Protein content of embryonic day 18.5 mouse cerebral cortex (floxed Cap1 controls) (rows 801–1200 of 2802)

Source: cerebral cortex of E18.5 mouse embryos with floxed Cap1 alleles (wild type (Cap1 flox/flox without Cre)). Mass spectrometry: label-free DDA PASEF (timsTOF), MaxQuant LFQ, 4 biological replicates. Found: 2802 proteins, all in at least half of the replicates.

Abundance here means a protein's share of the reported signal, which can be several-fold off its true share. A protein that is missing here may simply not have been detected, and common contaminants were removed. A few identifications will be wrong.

801. Dock7 Dedicator of cytokinesis protein 7; 0.022%
802. Ctps1 CTP synthase 1; 0.022%
803. Clint1 Clathrin interactor 1; 0.022%
804. Rbm17 Splicing factor 45; 0.022%
805. Wdr82 WD repeat-containing protein 82; 0.022%
806. Hsd17b4 Peroxisomal multifunctional enzyme type 2; 0.022%
807. Edf1 Endothelial differentiation-related factor 1; 0.022%
808. Rpl32 Large ribosomal subunit protein eL32; 0.022%
809. Dpysl4 Dihydropyrimidinase-related protein 4; 0.022%
810. Sf3a2 Splicing factor 3A subunit 2; 0.022%
811. Snrnp40 U5 small nuclear ribonucleoprotein 40 kDa protein; 0.022%
812. Copb1 Coatomer subunit beta; 0.022%
813. Pdap1 28 kDa heat- and acid-stable phosphoprotein; 0.022%
814. Mcm7 DNA replication licensing factor MCM7; 0.022%
815. Glod4 Glyoxalase domain-containing protein 4; 0.022%
816. Csde1 Cold shock domain-containing protein E1; 0.022%
817. Nsf Vesicle-fusing ATPase; 0.022%
818. Zc3h15 Zinc finger CCCH domain-containing protein 15; 0.022%
819. Ndufv1 NADH dehydrogenase [ubiquinone] flavoprotein 1, mitochondrial; 0.022%
820. Septin6 Septin-6; 0.022%
821. Actr2 Actin-related protein 2; 0.022%
822. Sf3a3 Splicing factor 3A subunit 3; 0.022%
823. Sae1 SUMO-activating enzyme subunit 1; 0.022%
824. Lasp1 LIM and SH3 domain protein 1; 0.022%
825. Smarce1 SWI/SNF-related matrix-associated actin-dependent regulator of chromatin subfamily E member 1; 0.022%
826. Marchf5 E3 ubiquitin-protein ligase MARCHF5; 0.022%
827. Rps27l Small ribosomal subunit protein eS27-like; 0.022%
828. Abcd3 ATP-binding cassette sub-family D member 3; 0.022%
829. Ckap4 Cytoskeleton-associated protein 4; 0.022%
830. Hmg20a High mobility group protein 20A; 0.022%
831. Igf2bp1 Insulin-like growth factor 2 mRNA-binding protein 1; 0.022%
832. Tdrd3 Tudor domain-containing protein 3; 0.022%
833. Psmd11 26S proteasome non-ATPase regulatory subunit 11; 0.022%
834. Uchl1 Ubiquitin carboxyl-terminal hydrolase isozyme L1; 0.022%
835. Mcm4 DNA replication licensing factor MCM4; 0.022%
836. Reep2 Receptor expression-enhancing protein 2; 0.022%
837. Rbmx RNA-binding motif protein, X chromosome; 0.021%
838. Dync1li2 Cytoplasmic dynein 1 light intermediate chain 2; 0.021%
839. Kras GTPase KRas; 0.021%
840. Hspe1 10 kDa heat shock protein, mitochondrial; 0.021%
841. Mllt3 Protein AF-9; 0.021%
842. Wbp11 WW domain-binding protein 11; 0.021%
843. Ddah2 Putative hydrolase DDAH2; 0.021%
844. Fdps Farnesyl pyrophosphate synthase; 0.021%
845. Spin1 Spindlin-1; 0.021%
846. Pcnp PEST proteolytic signal-containing nuclear protein; 0.021%
847. Faf2 FAS-associated factor 2; 0.021%
848. Copb2 Coatomer subunit beta'; 0.021%
849. Vrk1 Serine/threonine-protein kinase VRK1; 0.021%
850. Ogfr Opioid growth factor receptor; 0.021%
851. Hdhd2 Haloacid dehalogenase-like hydrolase domain-containing protein 2; 0.021%
852. Cad Multifunctional protein CAD; 0.021%
853. Thumpd1 THUMP domain-containing protein 1; 0.021%
854. Uso1 General vesicular transport factor p115; 0.021%
855. Trim2 Tripartite motif-containing protein 2; 0.021%
856. Nup133 Nuclear pore complex protein Nup133; 0.021%
857. Elp1 Elongator complex protein 1; 0.021%
858. Zscan21 Zinc finger and SCAN domain-containing protein 21; 0.021%
859. Csk Tyrosine-protein kinase CSK; 0.021%
860. Copg1 Coatomer subunit gamma-1; 0.021%
861. Kdm3b Lysine-specific demethylase 3B; 0.021%
862. Gtpbp1 GTP-binding protein 1; 0.021%
863. Mcm3 DNA replication licensing factor MCM3; 0.021%
864. Shtn1 Shootin-1; 0.021%
865. Pfkl ATP-dependent 6-phosphofructokinase, liver type; 0.021%
866. Pabpn1 Polyadenylate-binding protein 2; 0.021%
867. Hdgfl3 Hepatoma-derived growth factor-related protein 3; 0.021%
868. Necap1 Adaptin ear-binding coat-associated protein 1; 0.02%
869. Epb41l1 Band 4.1-like protein 1; 0.02%
870. Ipo9 Importin-9; 0.02%
871. Lrp1 Prolow-density lipoprotein receptor-related protein 1; 0.02%
872. Dync1li1 Cytoplasmic dynein 1 light intermediate chain 1; 0.02%
873. Eif3l Eukaryotic translation initiation factor 3 subunit L; 0.02%
874. Uap1 UDP-N-acetylhexosamine pyrophosphorylase; 0.02%
875. Cyfip2 Cytoplasmic FMR1-interacting protein 2; 0.02%
876. Cul1 Cullin-1; 0.02%
877. Wdr5 WD repeat-containing protein 5; 0.02%
878. Ampd2 AMP deaminase 2; 0.02%
879. Kif3c Kinesin-like protein KIF3C; 0.02%
880. Vps4a Vacuolar protein sorting-associated protein 4A; 0.02%
881. Ppp1r7 Protein phosphatase 1 regulatory subunit 7; 0.02%
882. Pym1 Partner of Y14 and mago; 0.02%
883. Upf1 Regulator of nonsense transcripts 1; 0.02%
884. Rpl29 Large ribosomal subunit protein eL29; 0.02%
885. Eif3e Eukaryotic translation initiation factor 3 subunit E; 0.02%
886. Hnrnpul2 Heterogeneous nuclear ribonucleoprotein U-like protein 2; 0.02%
887. Shmt2 Serine hydroxymethyltransferase, mitochondrial; 0.02%
888. Znf326 DBIRD complex subunit ZNF326; 0.02%
889. Chn1 N-chimaerin; 0.02%
890. Nap1l4 Nucleosome assembly protein 1-like 4; 0.02%
891. Sec11a Signal peptidase complex catalytic subunit SEC11A; 0.02%
892. Pin1 Peptidyl-prolyl cis-trans isomerase NIMA-interacting 1; 0.02%
893. Epm2aip1 EPM2A-interacting protein 1; 0.02%
894. Hars1 Histidine--tRNA ligase, cytoplasmic; 0.02%
895. Coro1b Coronin-1B; 0.02%
896. Ap3b2 AP-3 complex subunit beta-2; 0.02%
897. Ssrp1 FACT complex subunit SSRP1; 0.02%
898. Ppfia3 Liprin-alpha-3; 0.02%
899. Cntn2 Contactin-2; 0.02%
900. Sh3bgrl Adapter Sh3bgrl; 0.02%
901. Tars1 Threonine--tRNA ligase 1, cytoplasmic; 0.02%
902. Fau Ubiquitin-like FUBI-ribosomal protein eS30 fusion protein; 0.02%
903. Anp32b Acidic leucine-rich nuclear phosphoprotein 32 family member B; 0.02%
904. Hdlbp Vigilin; 0.02%
905. Epb41l3 Band 4.1-like protein 3; 0.02%
906. Smap1 Stromal membrane-associated protein 1; 0.02%
907. Lars1 Leucine--tRNA ligase, cytoplasmic; 0.02%
908. Thop1 Thimet oligopeptidase; 0.02%
909. Chmp7 Charged multivesicular body protein 7; 0.02%
910. Opa1 Dynamin-like GTPase OPA1, mitochondrial; 0.02%
911. Ndufs1 NADH-ubiquinone oxidoreductase 75 kDa subunit, mitochondrial; 0.02%
912. Slc25a12 Electrogenic aspartate/glutamate antiporter SLC25A12, mitochondrial; 0.02%
913. Panx1 Pannexin-1; 0.019%
914. Rpl27a Large ribosomal subunit protein uL15; 0.019%
915. Csrp2 Cysteine and glycine-rich protein 2; 0.019%
916. Gna11 Guanine nucleotide-binding protein subunit alpha-11; 0.019%
917. Myo18a Unconventional myosin-XVIIIa; 0.019%
918. Dazap1 DAZ-associated protein 1; 0.019%
919. Pdhb Pyruvate dehydrogenase E1 component subunit beta, mitochondrial; 0.019%
920. Napb Beta-soluble NSF attachment protein; 0.019%
921. Atp2b1 Plasma membrane calcium-transporting ATPase 1; 0.019%
922. Atp1a1 Sodium/potassium-transporting ATPase subunit alpha-1; 0.019%
923. Plxna2 Plexin-A2; 0.019%
924. Dpy19l1 Protein C-mannosyl-transferase DPY19L1; 0.019%
925. Anxa6 Annexin A6; 0.019%
926. Fis1 Mitochondrial fission 1 protein; 0.019%
927. Sarnp SAP domain-containing ribonucleoprotein; 0.019%
928. Ndufb10 NADH dehydrogenase [ubiquinone] 1 beta subcomplex subunit 10; 0.019%
929. Adss2 Adenylosuccinate synthetase isozyme 2; 0.019%
930. Plxna4 Plexin-A4; 0.019%
931. Acsl3 Fatty acid CoA ligase Acsl3; 0.019%
932. Cops6 COP9 signalosome complex subunit 6; 0.019%
933. Son Protein SON; 0.019%
934. Rbm19 Probable RNA-binding protein 19; 0.019%
935. Dnajc8 DnaJ homolog subfamily C member 8; 0.019%
936. G6pdx Glucose-6-phosphate 1-dehydrogenase X; 0.019%
937. U2surp U2 snRNP-associated SURP motif-containing protein; 0.019%
938. Lsm2 U6 snRNA-associated Sm-like protein LSm2; 0.019%
939. Brox BRO1 domain-containing protein BROX; 0.019%
940. Polr2h DNA-directed RNA polymerases I, II, and III subunit RPABC3; 0.019%
941. Ppp6c Serine/threonine-protein phosphatase 6 catalytic subunit; 0.019%
942. Ccar2 Cell cycle and apoptosis regulator protein 2; 0.019%
943. Rpl35a Large ribosomal subunit protein eL33; 0.019%
944. Copz1 Coatomer subunit zeta-1; 0.019%
945. Qars1 Glutamine--tRNA ligase; 0.019%
946. Mvb12b Multivesicular body subunit 12B; 0.019%
947. Arl3 ADP-ribosylation factor-like protein 3; 0.018%
948. Cirbp Cold-inducible RNA-binding protein; 0.018%
949. Glo1 Lactoylglutathione lyase; 0.018%
950. Snap91 Clathrin coat assembly protein AP180; 0.018%
951. Dnaja2 DnaJ homolog subfamily A member 2; 0.018%
952. Abi2 Abl interactor 2; 0.018%
953. Etfa Electron transfer flavoprotein subunit alpha, mitochondrial; 0.018%
954. Ttll12 Tubulin--tyrosine ligase-like protein 12; 0.018%
955. Fyttd1 UAP56-interacting factor; 0.018%
956. Galk1 Galactokinase; 0.018%
957. Srgap2 SLIT-ROBO Rho GTPase-activating protein 2; 0.018%
958. Smarca2 SWI/SNF-related matrix-associated actin-dependent regulator of chromatin subfamily A member 2; 0.018%
959. Denr Density-regulated protein; 0.018%
960. Dpp3 Dipeptidyl peptidase 3; 0.018%
961. Rpl36a Large ribosomal subunit protein eL42; 0.018%
962. Trio Triple functional domain protein; 0.018%
963. Prp4k Serine/threonine-protein kinase PRP4 homolog; 0.018%
964. Scrn1 Secernin-1; 0.018%
965. Ndufa10 NADH dehydrogenase [ubiquinone] 1 alpha subcomplex subunit 10, mitochondrial; 0.018%
966. Pitpna Phosphatidylinositol transfer protein alpha isoform; 0.018%
967. Psmd5 26S proteasome non-ATPase regulatory subunit 5; 0.018%
968. Snrpa U1 small nuclear ribonucleoprotein A; 0.018%
969. Pgap1 GPI inositol-deacylase; 0.018%
970. Atp1b1 Sodium/potassium-transporting ATPase subunit beta-1; 0.018%
971. Rrm1 Ribonucleoside-diphosphate reductase large subunit; 0.018%
972. Eif3f Eukaryotic translation initiation factor 3 subunit F; 0.018%
973. Mat2a S-adenosylmethionine synthase isoform type-2; 0.018%
974. Ube2q1 Ubiquitin-conjugating enzyme E2 Q1; 0.018%, detected in 3 of 4
975. Prpf38a Pre-mRNA-splicing factor 38A; 0.018%
976. Bpnt1 3'(2'),5'-bisphosphate nucleotidase 1; 0.018%
977. Ncln BOS complex subunit NCLN; 0.018%
978. Myo1b Unconventional myosin-Ib; 0.018%
979. Cops4 COP9 signalosome complex subunit 4; 0.018%
980. Prkaca cAMP-dependent protein kinase catalytic subunit alpha; 0.018%
981. Enah Protein enabled homolog; 0.018%
982. Slc25a11 Mitochondrial 2-oxoglutarate/malate carrier protein; 0.018%
983. Cxadr Coxsackievirus and adenovirus receptor homolog; 0.018%
984. Usp7 Ubiquitin carboxyl-terminal hydrolase 7; 0.018%
985. Nxf1 Nuclear RNA export factor 1; 0.018%
986. Vps26b Vacuolar protein sorting-associated protein 26B; 0.018%
987. Nfia Nuclear factor 1 A-type; 0.018%
988. Ugp2 UTP--glucose-1-phosphate uridylyltransferase; 0.018%
989. Dnajc9 DnaJ homolog subfamily C member 9; 0.018%
990. Snx1 Sorting nexin-1; 0.018%
991. Adnp Activity-dependent neuroprotector homeobox protein; 0.018%
992. Tmem43 Transmembrane protein 43; 0.018%
993. Mtrex Exosome RNA helicase MTR4; 0.018%
994. Ythdf2 YTH domain-containing family protein 2; 0.018%
995. Tbcb Tubulin-folding cofactor B; 0.018%
996. Fubp1 Far upstream element-binding protein 1; 0.018%
997. Prkar1a cAMP-dependent protein kinase type I-alpha regulatory subunit; 0.018%
998. Nup93 Nuclear pore complex protein Nup93; 0.018%
999. Ylpm1 YLP motif-containing protein 1; 0.018%
1000. Prpsap2 Phosphoribosyl pyrophosphate synthase-associated protein 2; 0.018%
1001. Cops2 COP9 signalosome complex subunit 2; 0.018%
1002. Eif3c Eukaryotic translation initiation factor 3 subunit C; 0.018%
1003. Lap3 Cytosol aminopeptidase; 0.018%
1004. Atp5me ATP synthase F(0) complex subunit e, mitochondrial; 0.018%, detected in 3 of 4
1005. Eif5b Eukaryotic translation initiation factor 5B; 0.018%
1006. Supt5h Transcription elongation factor SPT5; 0.017%
1007. Por NADPH--cytochrome P450 reductase; 0.017%
1008. Rbm10 RNA-binding protein 10; 0.017%
1009. Abce1 ATP-binding cassette sub-family E member 1; 0.017%
1010. Rfc5 Replication factor C subunit 5; 0.017%
1011. Zbtb18 Zinc finger and BTB domain-containing protein 18; 0.017%
1012. Vcl Vinculin; 0.017%
1013. Nefl Neurofilament light polypeptide; 0.017%
1014. Agap3 Arf-GAP with GTPase, ANK repeat and PH domain-containing protein 3; 0.017%
1015. Ubtf Nucleolar transcription factor 1; 0.017%
1016. Myg1 MYG1 exonuclease; 0.017%
1017. Ndufc2 NADH dehydrogenase [ubiquinone] 1 subunit C2; 0.017%
1018. Epb41 Protein 4.1; 0.017%
1019. Nt5dc3 5'-nucleotidase domain-containing protein 3; 0.017%
1020. Amer2 APC membrane recruitment protein 2; 0.017%
1021. Eif4e Eukaryotic translation initiation factor 4E; 0.017%
1022. Map1s Microtubule-associated protein 1S; 0.017%
1023. Msi1 RNA-binding protein Musashi homolog 1; 0.017%
1024. Calm3/Calm2/Calm1 Calmodulin-3; 0.017%
1025. Ap1m1 AP-1 complex subunit mu-1; 0.017%
1026. Crat Carnitine O-acetyltransferase; 0.017%
1027. Ubxn6 UBX domain-containing protein 6; 0.017%
1028. Tmx2 Thioredoxin-related transmembrane protein 2; 0.017%
1029. Drg2 Developmentally-regulated GTP-binding protein 2; 0.017%
1030. Park7 Parkinson disease protein 7 homolog; 0.017%
1031. Usp10 Ubiquitin carboxyl-terminal hydrolase 10; 0.017%
1032. Dnpep Aspartyl aminopeptidase; 0.017%
1033. Mtch2 Mitochondrial carrier homolog 2; 0.017%
1034. Plxna3 Plexin-A3; 0.017%
1035. Map4k4 Mitogen-activated protein kinase kinase kinase kinase 4; 0.017%
1036. Cadps Calcium-dependent secretion activator 1; 0.017%
1037. Lamtor3 Ragulator complex protein LAMTOR3; 0.017%
1038. Snx5 Sorting nexin-5; 0.017%
1039. Rab3a Ras-related protein Rab-3A; 0.017%
1040. Oat Ornithine aminotransferase, mitochondrial; 0.017%
1041. Pitrm1 Presequence protease, mitochondrial; 0.017%
1042. Ddx42 ATP-dependent RNA helicase DDX42; 0.017%
1043. Kpna3 Importin subunit alpha-4; 0.017%
1044. Erp29 Endoplasmic reticulum resident protein 29; 0.017%
1045. Poldip3 Polymerase delta-interacting protein 3; 0.017%
1046. Itsn1 Intersectin-1; 0.017%
1047. Eif5 Eukaryotic translation initiation factor 5; 0.017%
1048. Edc4 Enhancer of mRNA-decapping protein 4; 0.017%
1049. Elp3 Elongator complex protein 3; 0.017%
1050. Fsd1l FSD1-like protein; 0.017%
1051. Psmb4 Proteasome subunit beta type-4; 0.017%
1052. Oga Protein O-GlcNAcase; 0.017%
1053. Prkdc DNA-dependent protein kinase catalytic subunit; 0.017%, detected in 2 of 4
1054. Psmd14 26S proteasome non-ATPase regulatory subunit 14; 0.017%
1055. Gfus GDP-L-fucose synthase; 0.017%
1056. Fem1b Protein fem-1 homolog B; 0.016%
1057. Gspt1/Gspt2 Eukaryotic peptide chain release factor GTP-binding subunit ERF3A; 0.016%
1058. Nedd4l E3 ubiquitin-protein ligase NEDD4-like; 0.016%
1059. Mapre3 Microtubule-associated protein RP/EB family member 3; 0.016%
1060. Ddx3y ATP-dependent RNA helicase DDX3Y; 0.016%
1061. Ptpn11 Tyrosine-protein phosphatase non-receptor type 11; 0.016%
1062. Lta4h Leukotriene A-4 hydrolase; 0.016%
1063. Srp54 Signal recognition particle subunit SRP54; 0.016%
1064. Nf1 Neurofibromin; 0.016%
1065. Smarcb1 SWI/SNF-related matrix-associated actin-dependent regulator of chromatin subfamily B member 1; 0.016%
1066. Cdk6 Cyclin-dependent kinase 6; 0.016%
1067. Ttc9c Tetratricopeptide repeat protein 9C; 0.016%
1068. Htatsf1 17S U2 SnRNP complex component HTATSF1; 0.016%
1069. Hat1 Histone acetyltransferase type B catalytic subunit; 0.016%
1070. Cstf3 Cleavage stimulation factor subunit 3; 0.016%
1071. Ube3a Ubiquitin-protein ligase E3A; 0.016%
1072. Itfg1 T-cell immunomodulatory protein; 0.016%
1073. Paip1 Polyadenylate-binding protein-interacting protein 1; 0.016%
1074. Cdc73 Parafibromin; 0.016%
1075. Gtf2f1 General transcription factor IIF subunit 1; 0.016%
1076. Cul5 Cullin-5; 0.016%
1077. Strbp Spermatid perinuclear RNA-binding protein; 0.016%
1078. Afdn Afadin; 0.016%
1079. Vamp3 Vesicle-associated membrane protein 3; 0.016%
1080. Sub1 Activated RNA polymerase II transcriptional coactivator p15; 0.016%
1081. Luc7l2 Putative RNA-binding protein Luc7-like 2; 0.016%
1082. Get3 ATPase GET3; 0.016%
1083. Mcm2 DNA replication licensing factor MCM2; 0.016%
1084. Nsd2 Histone-lysine N-methyltransferase NSD2; 0.016%
1085. Nup214 Nuclear pore complex protein Nup214; 0.016%
1086. Cul4b Cullin-4B; 0.016%
1087. Srrm2 Serine/arginine repetitive matrix protein 2; 0.016%
1088. Cdh2 Cadherin-2; 0.016%
1089. Cdk11b Cyclin-dependent kinase 11B; 0.016%
1090. Pfas Phosphoribosylformylglycinamidine synthase; 0.016%
1091. Eef1a2 Elongation factor 1-alpha 2; 0.016%
1092. Fam76b Protein FAM76B; 0.016%
1093. Psmd13 26S proteasome non-ATPase regulatory subunit 13; 0.016%
1094. Ap2a1 AP-2 complex subunit alpha-1; 0.016%
1095. Prkra Interferon-inducible double-stranded RNA-dependent protein kinase activator A; 0.016%
1096. Map6 Microtubule-associated protein 6; 0.016%
1097. Gapvd1 GTPase-activating protein and VPS9 domain-containing protein 1; 0.016%
1098. Fmnl2 Formin-like protein 2; 0.016%
1099. Xpo1 Exportin-1; 0.016%
1100. Hadha Trifunctional enzyme subunit alpha, mitochondrial; 0.016%
1101. Lbr Delta(14)-sterol reductase LBR; 0.016%
1102. Hnrnpul1 Heterogeneous nuclear ribonucleoprotein U-like protein 1; 0.016%
1103. Tnik Traf2 and NCK-interacting protein kinase; 0.016%
1104. Abi1 Abl interactor 1; 0.016%
1105. Nploc4 Nuclear protein localization protein 4 homolog; 0.016%
1106. Ank2 Ankyrin-2; 0.016%
1107. Ppm1f Protein phosphatase 1F; 0.016%
1108. Efnb1 Ephrin-B1; 0.016%
1109. Gpsm1 G-protein-signaling modulator 1; 0.016%
1110. Ddx19a ATP-dependent RNA helicase DDX19A; 0.016%
1111. Tnpo3 Transportin-3; 0.016%
1112. Rab18 Ras-related protein Rab-18; 0.016%
1113. Arfgap3 ADP-ribosylation factor GTPase-activating protein 3; 0.016%
1114. Prkar1b cAMP-dependent protein kinase type I-beta regulatory subunit; 0.015%
1115. Puf60 Poly(U)-binding-splicing factor PUF60; 0.015%
1116. Aqr RNA helicase aquarius; 0.015%
1117. Anapc1 Anaphase-promoting complex subunit 1; 0.015%
1118. Ncapd2 Condensin complex subunit 1; 0.015%
1119. Tomm22 Mitochondrial import receptor subunit TOM22 homolog; 0.015%
1120. Vps9d1 VPS9 domain-containing protein 1; 0.015%
1121. Yy1 Transcriptional repressor protein YY1; 0.015%
1122. Agk Acylglycerol kinase, mitochondrial; 0.015%
1123. Mapk8ip3 C-Jun-amino-terminal kinase-interacting protein 3; 0.015%
1124. Abcf1 ATP-binding cassette sub-family F member 1; 0.015%
1125. Fmr1 Fragile X messenger ribonucleoprotein 1; 0.015%
1126. Slc39a7 Zinc transporter SLC39A7; 0.015%
1127. Clasp2 CLIP-associating protein 2; 0.015%
1128. Pc Pyruvate carboxylase, mitochondrial; 0.015%
1129. Ndufb5 NADH dehydrogenase [ubiquinone] 1 beta subcomplex subunit 5, mitochondrial; 0.015%
1130. Adsl Adenylosuccinate lyase; 0.015%
1131. Prepl Prolyl endopeptidase-like; 0.015%
1132. Rab8a Ras-related protein Rab-8A; 0.015%
1133. Sar1a Small COPII coat GTPase SAR1A; 0.015%
1134. Gtf2f2 General transcription factor IIF subunit 2; 0.015%
1135. Dync1i1 Cytoplasmic dynein 1 intermediate chain 1; 0.015%
1136. Plcb1 1-phosphatidylinositol 4,5-bisphosphate phosphodiesterase beta-1; 0.015%
1137. Plxnb2 Plexin-B2; 0.015%
1138. Spag7 Sperm-associated antigen 7; 0.015%
1139. Atp5pd ATP synthase peripheral stalk subunit d, mitochondrial; 0.015%
1140. Mtnd5 NADH-ubiquinone oxidoreductase chain 5; 0.015%
1141. Tsn Translin; 0.015%
1142. Chchd3 MICOS complex subunit Mic19; 0.015%
1143. Polr2b DNA-directed RNA polymerase II subunit RPB2; 0.015%
1144. Sun2 SUN domain-containing protein 2; 0.015%
1145. Rac3 Ras-related C3 botulinum toxin substrate 3; 0.015%
1146. Pnn Pinin; 0.015%
1147. Cttn Src substrate cortactin; 0.015%
1148. Pfn2 Profilin-2; 0.015%
1149. Ube2i SUMO-conjugating enzyme UBC9; 0.015%
1150. Ccdc47 PAT complex subunit CCDC47; 0.015%
1151. Atp1a3 Sodium/potassium-transporting ATPase subunit alpha-3; 0.015%
1152. Txnl1 Thioredoxin-like protein 1; 0.015%
1153. Nmt1 Glycylpeptide N-tetradecanoyltransferase 1; 0.015%
1154. Nes Nestin; 0.015%
1155. Arhgap21 Rho GTPase-activating protein 21; 0.015%
1156. Celf1 CUGBP Elav-like family member 1; 0.015%
1157. Arid1a AT-rich interactive domain-containing protein 1A; 0.015%
1158. Crk Adapter molecule crk; 0.015%
1159. Srsf6 Serine/arginine-rich splicing factor 6; 0.015%
1160. Fbll1 RNA 2'-O-methyltransferase FBLL1; 0.015%
1161. Sh3gl1 Endophilin-A2; 0.015%
1162. Smarcd1 SWI/SNF-related matrix-associated actin-dependent regulator of chromatin subfamily D member 1; 0.015%
1163. Rars1 Arginine--tRNA ligase, cytoplasmic; 0.015%
1164. Snrpb2 U2 small nuclear ribonucleoprotein B''; 0.015%
1165. Akap8 A-kinase anchor protein 8; 0.015%
1166. Pfkm ATP-dependent 6-phosphofructokinase, muscle type; 0.015%
1167. Rnh1 Ribonuclease inhibitor; 0.015%
1168. Arhgap35 Rho GTPase-activating protein 35; 0.015%
1169. Naa50 N-alpha-acetyltransferase 50; 0.015%
1170. Ntmt1 N-terminal Xaa-Pro-Lys N-methyltransferase 1; 0.015%
1171. Slc3a2 Amino acid transporter heavy chain SLC3A2; 0.014%
1172. Polr2a DNA-directed RNA polymerase II subunit RPB1; 0.014%
1173. Usp4 Ubiquitin carboxyl-terminal hydrolase 4; 0.014%
1174. Nckap1 Nck-associated protein 1; 0.014%
1175. Hsd17b10 3-hydroxyacyl-CoA dehydrogenase type-2; 0.014%
1176. Dclk2 Serine/threonine-protein kinase DCLK2; 0.014%
1177. Eif3i Eukaryotic translation initiation factor 3 subunit I; 0.014%
1178. Carhsp1 Calcium-regulated heat stable protein 1; 0.014%
1179. Flnb Filamin-B; 0.014%
1180. Papss1 Bifunctional 3'-phosphoadenosine 5'-phosphosulfate synthase 1; 0.014%
1181. Stau1 Double-stranded RNA-binding protein Staufen homolog 1; 0.014%
1182. Ppil4 Peptidyl-prolyl cis-trans isomerase-like 4; 0.014%
1183. Git1 ARF GTPase-activating protein GIT1; 0.014%
1184. Kdm1a Lysine-specific histone demethylase 1A; 0.014%
1185. Scp2 Sterol carrier protein 2; 0.014%
1186. Ints3 Integrator complex subunit 3; 0.014%
1187. Rpa1 Replication protein A 70 kDa DNA-binding subunit; 0.014%
1188. Kif5b Kinesin-1 heavy chain; 0.014%
1189. Sfxn3 Sideroflexin-3; 0.014%
1190. Stx1b Syntaxin-1B; 0.014%
1191. Thoc5 THO complex subunit 5 homolog; 0.014%
1192. Usp9x Ubiquitin carboxyl-terminal hydrolase 9X; 0.014%
1193. Xpo7 Exportin-7; 0.014%
1194. Zfr Zinc finger RNA-binding protein; 0.014%
1195. Slc25a1 Tricarboxylate transport protein, mitochondrial; 0.014%
1196. Cmas N-acylneuraminate cytidylyltransferase; 0.014%
1197. Hadhb Trifunctional enzyme subunit beta, mitochondrial; 0.014%
1198. Cul3 Cullin-3; 0.014%
1199. Ube2o (E3-independent) E2 ubiquitin-conjugating enzyme UBE2O; 0.014%
1200. Trap1 Heat shock protein 75 kDa, mitochondrial; 0.014%